== snrpd3 (Small nuclear ribonucleoprotein Sm D3) in Danio rerio ==

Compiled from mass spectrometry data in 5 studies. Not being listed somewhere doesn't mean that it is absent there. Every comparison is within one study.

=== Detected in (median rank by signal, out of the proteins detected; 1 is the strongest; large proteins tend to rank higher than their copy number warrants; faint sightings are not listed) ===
• larval trunk — #1100 of 5700 (1 study)
• liver — #1100 of 5200 (1 study)
• gastrointestinal tract — #1200 of 1700 (1 study)
• atrium — #2200 of 5300 (1 study)
• ventricle — #2300 of 5000 (1 study)
• larva — #2600 of 6000 (1 study)